**Spleen metabolites in iron-loaded mice after 7 Gy irradiation versus no irradiation**

Mice received four intravenous infusions of iron dextran, 50 mg of iron in total, to mimic transfusional iron overload. They then had 7 Gy of total-body caesium-137 irradiation, split into two doses. Spleens were collected four days later for LC-MS metabolomics, and iron-loaded mice that were not irradiated serve as controls.

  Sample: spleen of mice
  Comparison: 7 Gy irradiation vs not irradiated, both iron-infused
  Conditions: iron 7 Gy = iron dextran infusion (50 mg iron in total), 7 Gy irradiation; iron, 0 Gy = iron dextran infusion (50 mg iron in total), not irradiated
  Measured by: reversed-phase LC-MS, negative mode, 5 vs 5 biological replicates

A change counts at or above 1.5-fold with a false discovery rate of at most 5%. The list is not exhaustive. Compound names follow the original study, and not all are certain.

Of 85 compounds tested, 16 were higher and 9 lower in “iron 7 Gy” than in “iron, 0 Gy”.

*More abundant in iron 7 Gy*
{"Name": "FA 16:1", "Fold change": "3.8×", "Same direction in": "5/5", "q": 0.02}
{"Name": "FA 14:1", "Fold change": "3.2×", "Same direction in": "5/5", "q": 0.03}
{"Name": "FA 18:3", "Fold change": "2.6×", "Same direction in": "5/5", "q": 0.02}
{"Name": "FA 18:1", "Fold change": "2.4×", "Same direction in": "5/5", "q": 0.02}
{"Name": "Glucose", "Fold change": "2.3×", "Same direction in": "5/5", "q": 0.0006}
{"Name": "Myristic acid", "Fold change": "2.2×", "Same direction in": "4/5", "q": 0.05}
{"Name": "FA 18:2", "Fold change": "2.1×", "Same direction in": "5/5", "q": 0.02}
{"Name": "S1P", "Fold change": "1.9×", "Same direction in": "5/5", "q": 0.04}
{"Name": "Guanosine", "Fold change": "1.8×", "Same direction in": "5/5", "q": 0.03}
{"Name": "2-Aminomuconic acid", "Fold change": "1.7×", "Same direction in": "5/5", "q": 0.01}
{"Name": "Glucuronic acid", "Fold change": "1.7×", "Same direction in": "5/5", "q": 0.03}
{"Name": "N-Acetylcitrulline", "Fold change": "1.7×", "Same direction in": "5/5", "q": 0.02}
{"Name": "N-Glycolylneuraminic acid", "Fold change": "1.7×", "Same direction in": "5/5", "q": 0.02}
{"Name": "UMP", "Fold change": "1.6×", "Same direction in": "5/5", "q": 0.03}
{"Name": "Glycerophosphoethanolamine", "Fold change": "1.6×", "Same direction in": "5/5", "q": 0.03}
{"Name": "Uric acid", "Fold change": "1.5×", "Same direction in": "5/5", "q": 0.04}

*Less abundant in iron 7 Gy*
{"Name": "ADP", "Fold change": "3.8×", "Same direction in": "5/5", "q": 0.01}
{"Name": "ATP", "Fold change": "3.7×", "Same direction in": "4/4", "q": 0.04}
{"Name": "Quinolinic acid", "Fold change": "3.6×", "Same direction in": "5/5", "q": "2e-05"}
{"Name": "Thymidine", "Fold change": "2.7×", "Same direction in": "5/5", "q": 0.001}
{"Name": "IMP", "Fold change": "2.4×", "Same direction in": "5/5", "q": 0.02}
{"Name": "Pyrophosphate", "Fold change": "2.4×", "Same direction in": "5/5", "q": 0.02}
{"Name": "Phosphoethanolamine", "Fold change": "2.1×", "Same direction in": "5/5", "q": 0.0006}
{"Name": "Phosphate", "Fold change": "1.7×", "Same direction in": "5/5", "q": 0.02}
{"Name": "Allantoin", "Fold change": "1.6×", "Same direction in": "5/5", "q": 0.02}

Free monounsaturated and polyunsaturated fatty acids (16:1, 14:1, 18:3, 18:1, 18:2) are among the largest increases, together with glucose and sphingosine 1-phosphate. ATP, ADP, IMP, thymidine and quinolinic acid are lower. Loss of radiosensitive splenic lymphocytes is a likely contributor.